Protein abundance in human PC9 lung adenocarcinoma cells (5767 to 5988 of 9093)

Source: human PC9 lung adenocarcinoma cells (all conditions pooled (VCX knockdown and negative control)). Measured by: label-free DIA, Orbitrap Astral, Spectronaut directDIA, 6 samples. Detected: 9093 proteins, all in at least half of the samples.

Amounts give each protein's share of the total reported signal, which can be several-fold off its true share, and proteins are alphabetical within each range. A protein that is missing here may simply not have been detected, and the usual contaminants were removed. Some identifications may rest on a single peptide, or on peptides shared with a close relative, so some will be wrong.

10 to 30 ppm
* 109715864 – gem-associated protein 8
* 109826351 – melanophilin isoform 2
* 110227615 – echinoderm microtubule-associated protein-like 3
* 110347459 – myc-associated zinc finger protein isoform 2
* 110681712 – hepatoma-derived growth factor-like protein 1
* 110825961 – poly
* 111118978 – ephrin type-B receptor 2 isoform 1 precursor
* 111955084 – 5-azacytidine-induced protein 1 isoform a
* 11545918 – tubulointerstitial nephritis antigen-like isoform 1 precursor
* 115529486 – copper-transporting ATPase 1
* 116089287 – autophagy-related protein 9A
* 116875765 – tight junction protein ZO-1 isoform b
* 117190334 – protein Jade-3
* 118026942 – OTU domain-containing protein 7B
* 118582275 – extracellular superoxide dismutase
* 119943106 – disks large homolog 3 isoform a
* 12232389 – methyltransferase-like protein 17, mitochondrial isoform 2 precursor
* 122937337 – fat storage-inducing transmembrane protein 2
* 125625322 – ralBP1-associated Eps domain-containing protein 2 isoform 2
* 13129128 – UPF0184 protein C9orf16
* 13375862 – histone deacetylase complex subunit SAP30L isoform 1
* 13376886 – PTGES3L-AARSD1 protein isoform 2
* 134142809 – transcription factor E2F5 isoform 2
* 13489085 – ubiquitin-conjugating enzyme E2 G1
* 13654276 – queuine tRNA-ribosyltransferase
* 139394648 – DNA polymerase theta
* 14165452 – collagen type IV alpha-3-binding protein isoform 2
* 14196344 – sperm protein associated with the nucleus on the X chromosome B/F
* 142356950 – BTB/POZ domain-containing protein KCTD14
* 145864459 – diacylglycerol O-acyltransferase 1
* 146094508 – RELT-like protein 1 precursor
* 148539870 – histone deacetylase 7 isoform d
* 150378452 – heparan-alpha-glucosaminide N-acetyltransferase precursor
* 153791761 – recQ-mediated genome instability protein 1
* 153792086 – ftsJ methyltransferase domain-containing protein 1
* 153792539 – replication initiator 1 isoform 1
* 154146216 – pleckstrin homology domain-containing family A member 2
* 154354987 – protein Hook homolog 2 isoform 2
* 154800418 – COMM domain-containing protein 5
* 15721939 – protein CASC3
* 157266300 – aminopeptidase N precursor
* 157388927 – required for meiotic nuclear division protein 1 homolog isoform 1
* 157738639 – tensin-4 precursor
* 163644261 – centrosomal protein of 170 kDa protein B isoform 1
* 166197702 – ectonucleoside triphosphate diphosphohydrolase 3
* 166235893 – ectonucleoside triphosphate diphosphohydrolase 6 isoform 1
* 169234719 – protein lin-54 homolog isoform a
* 16933537 – glomulin
* 171460918 – dynamin-1-like protein isoform 3
* 17149830 – ARF GTPase-activating protein GIT2 isoform 1
* 171906593 – [3-methyl-2-oxobutanoate dehydrogenase [lipoamide]] kinase, mitochondrial isoform b precursor
* 17402896 – DNA repair protein RAD51 homolog 3 isoform 1
* 18105056 – vacuolar protein sorting-associated protein 33A
* 182509180 – zinc finger and BTB domain-containing protein 1 isoform 1
* 18375507 – DNA-(apurinic or apyrimidinic site) lyase 2 isoform 1
* 18375535 – three prime repair exonuclease 1 isoform b
* 186659512 – calmodulin-regulated spectrin-associated protein 1
* 187608777 – tonsoku-like protein
* 187761314 – SWI/SNF-related matrix-associated actin-dependent regulator of chromatin subfamily A-like protein 1
* 187960090 – protein SMG5
* 188497683 – FAST kinase domain-containing protein 1
* 188536036 – cytochrome b reductase 1 isoform 1
* 190343008 – sp110 nuclear body protein isoform b
* 191252812 – TOM1-like protein 1
* 193083157 – H/ACA ribonucleoprotein complex non-core subunit NAF1 isoform a
* 194272186 – enhancer of polycomb homolog 2
* 194294540 – sorting nexin-7 isoform a
* 194473681 – 3-mercaptopyruvate sulfurtransferase isoform 2
* 197333817 – protein MB21D2
* 19923359 – 5'-AMP-activated protein kinase subunit beta-1
* 19923881 – glucosamine-6-phosphate isomerase 2 isoform 1
* 20070323 – zinc transporter 5 isoform 1
* 20270355 – aldose 1-epimerase
* 207440661 – small integral membrane protein 13
* 208609993 – mitochondrial peptide methionine sulfoxide reductase isoform b
* 209977056 – transmembrane protein 51
* 21040353 – hereditary hemochromatosis protein isoform 9 precursor
* 212549561 – ataxin-1-like
* 21362112 – limb region 1 protein homolog
* 21389533 – nucleus accumbens-associated protein 2
* 214010236 – E3 ubiquitin-protein ligase MGRN1 isoform 3
* 21464125 – muscleblind-like protein 2 isoform 1
* 215820628 – FLYWCH family member 2
* 21687153 – uncharacterized protein C10orf35
* 217416362 – zinc finger CCCH domain-containing protein 8
* 218156299 – anoctamin-6 isoform a
* 219879806 – TRAF-type zinc finger domain-containing protein 1
* 22027480 – pogo transposable element with KRAB domain
* 22035696 – synaptogyrin-1 isoform 1a
* 221316578 – BSD domain-containing protein 1 isoform b
* 222136583 – phosphatidylinositol 3,4,5-trisphosphate 5-phosphatase 2
* 223555955 – sister chromatid cohesion protein DCC1
* 224451038 – protein YIF1B isoform 2
* 224600454 – MOSC domain-containing protein 1, mitochondrial precursor
* 22547212 – peptidyl-prolyl cis-trans isomerase-like 2 isoform a
* 225543461 – protein TANC1 isoform 1
* 226371669 – disks large-associated protein 5 isoform b
* 226442763 – prenylcysteine oxidase-like precursor
* 226823322 – methenyltetrahydrofolate synthase domain-containing protein isoform 2
* 22748615 – UPF0444 transmembrane protein C12orf23
* 22748643 – charged multivesicular body protein 4c
* 229577391 – pyridine nucleotide-disulfide oxidoreductase domain-containing protein 2
* 237757308 – synaptojanin-1 isoform b
* 24308388 – pre-rRNA-processing protein TSR2 homolog
* 24797145 – sorting nexin-14 isoform a
* 260593729 – amyloid beta A4 precursor protein-binding family B member 2 isoform a
* 261878564 – translation initiation factor IF-3, mitochondrial
* 262359911 – AF4/FMR2 family member 1 isoform 1
* 267844824 – histone-lysine N-methyltransferase SMYD3 isoform 1
* 283046680 – regulator of microtubule dynamics protein 2 isoform 2
* 28461129 – ankyrin repeat and MYND domain-containing protein 2
* 284807140 – myocyte-specific enhancer factor 2A isoform 2
* 28626521 – NFX1-type zinc finger-containing protein 1
* 291045198 – protein cereblon isoform 2
* 291084609 – protocadherin-7 isoform c precursor
* 291327487 – protein SMG7 isoform 4
* 295054188 – hyaluronan-binding protein 2 isoform 2
* 300069015 – CCR4-NOT transcription complex subunit 4 isoform e
* 307548885 – zinc finger CCCH-type with G patch domain-containing protein isoform c
* 313151226 – BRCA1-A complex subunit RAP80
* 313661470 – rho GTPase-activating protein 23
* 315113895 – biogenesis of lysosome-related organelles complex 1 subunit 1
* 315360635 – cornifin-A
* 31542693 – glycosyltransferase-like domain-containing protein 2 precursor
* 31542785 – sec1 family domain-containing protein 2
* 31657123 – Hermansky-Pudlak syndrome 5 protein isoform a
* 32481209 – MAP kinase-activated protein kinase 2 isoform 2
* 325053640 – cell cycle progression protein 1 isoform 2
* 32880229 – selenoprotein O
* 33620755 – YEATS domain-containing protein 2
* 338968897 – ATP-dependent (S)-NAD(P)H-hydrate dehydratase isoform b
* 343478299 – H(+)/Cl(-) exchange transporter 3 isoform a
* 345498499 – lipopolysaccharide-responsive and beige-like anchor protein isoform 1
* 34577087 – E3 ubiquitin-protein ligase RNF13
* 347921141 – transmembrane protein 126A isoform 2
* 348605227 – forkhead box protein P1 isoform 5
* 356995909 – zinc finger and BTB domain-containing protein 7B isoform 2
* 359385725 – zinc finger protein 444 isoform 2
* 36029914 – deubiquitinating protein VCIP135
* 36031016 – uncharacterized protein C10orf118
* 372266180 – ras-related protein Rab-34, isoform NARR
* 37594467 – uridine diphosphate glucose pyrophosphatase
* 38201638 – homeodomain-interacting protein kinase 1 isoform 2
* 38327572 – aurora kinase A
* 38348384 – protein FAM73A isoform 1
* 38524622 – formin-binding protein 1
* 38679909 – testis-expressed sequence 2 protein
* 39777594 – solute carrier organic anion transporter family member 4A1
* 39930523 – uncharacterized protein C11orf84
* 39995059 – caspase-2 isoform 1 preproprotein
* 40068481 – histone-lysine N-methyltransferase setd3 isoform a
* 40254834 – kinesin-like protein KIF1C
* 40538732 – RNA-binding protein 40
* 408684407 – DENN domain-containing protein 4C
* 41327691 – kinesin-like protein KIF16B isoform 2
* 42490753 – transcriptional enhancer factor TEF-5
* 42544121 – vacuolar protein sorting-associated protein 13C isoform 1A
* 42718020 – retinitis pigmentosa 9 protein
* 42794009 – UDP-N-acetylglucosamine--dolichyl-phosphate N-acetylglucosaminephosphotransferase
* 42822884 – INO80 complex subunit C isoform 2
* 4501989 – alpha-fetoprotein precursor
* 4502067 – protein AMBP preproprotein
* 4502193 – serine/threonine-protein kinase A-Raf isoform 1
* 4502247 – armadillo repeat protein deleted in velo-cardio-facial syndrome
* 4502577 – caspase-4 isoform alpha precursor
* 4503421 – dual specificity protein phosphatase 9
* 4505725 – peroxisome biogenesis factor 1
* 4505881 – plasminogen isoform 1 precursor
* 4506473 – proto-oncogene c-Rel
* 4507635 – DNA topoisomerase 3-beta-1
* 4507653 – thiopurine S-methyltransferase
* 45387953 – BTB/POZ domain-containing protein KCTD18
* 4557040 – oncostatin-M-specific receptor subunit beta isoform 1 precursor
* 4557245 – acylphosphatase-1 isoform a
* 4557880 – interferon gamma receptor 1 precursor
* 45594312 – E3 ubiquitin-protein ligase TRAF7
* 45597175 – TBC1 domain family member 9B isoform a
* 47271471 – bombesin receptor-activated protein C6orf89
* 4758732 – molybdopterin synthase catalytic subunit large subunit MOCS2B
* 4826754 – fibroblast growth factor-binding protein 1 precursor
* 4885073 – cyclic AMP-dependent transcription factor ATF-1
* 5031697 – probable phospholipid-transporting ATPase IC
* 5031805 – insulin receptor substrate 1
* 5032213 – solute carrier family 35 member B1
* 5174607 – NGFI-A-binding protein 2
* 51896035 – G protein-coupled receptor kinase 6 isoform B
* 5453844 – TAF6-like RNA polymerase II p300/CBP-associated factor-associated factor 65 kDa subunit 6L
* 5454106 – transcription initiation factor TFIID subunit 10
* 54792084 – pleckstrin homology domain-containing family A member 3
* 55742689 – actin filament-associated protein 1-like 1 isoform 1
* 55749424 – transcription elongation factor A protein-like 1
* 55953123 – RWD domain-containing protein 1 isoform a
* 56549671 – solute carrier family 41 member 3 isoform 2
* 5729913 – mannosyl-oligosaccharide 1,2-alpha-mannosidase IB
* 58197562 – kidney mitochondrial carrier protein 1
* 58331268 – DNA excision repair protein ERCC-6-like
* 5902022 – transmembrane protein 115
* 61744471 – low-density lipoprotein receptor-related protein 8 isoform 1 precursor
* 62865635 – squalene monooxygenase
* 62988322 – testis-specific Y-encoded-like protein 1
* 63025222 – transforming growth factor beta-1 precursor
* 64762406 – 6-phosphofructo-2-kinase/fructose-2,6-bisphosphatase 2 isoform a
* 65287717 – eukaryotic translation initiation factor 2-alpha kinase 4
* 68800430 – HCLS1-binding protein 3
* 6912660 – NAD-dependent protein deacetylase sirtuin-3, mitochondrial isoform a
* 7019471 – NTF2-related export protein 1
* 71040090 – DNA-binding protein RFX5
* 71274150 – glycolipid transfer protein domain-containing protein 1
* 71834861 – rho GTPase-activating protein 5 isoform b
* 73427803 – lethal(2) giant larvae protein homolog 2 isoform c
* 73623035 – sperm-associated antigen 5
* 7657265 – protein fem-1 homolog B
* 7705987 – glycolipid transfer protein
* 7710152 – alpha-1,3-mannosyl-glycoprotein 4-beta-N-acetylglucosaminyltransferase B isoform 1 precursor
* 84508631 – CDP-diacylglycerol--glycerol-3-phosphate 3-phosphatidyltransferase, mitochondrial precursor
* 86990435 – regulator of G-protein signaling 19
* 87298937 – centriolin
* 88758594 – phosducin-like protein
* 8922563 – dnaJ homolog subfamily C member 17
* 98162802 – DDB1- and CUL4-associated factor 16
* 9966793 – leucine zipper transcription factor-like protein 1 isoform 1
* 9966867 – eukaryotic translation initiation factor 5A-2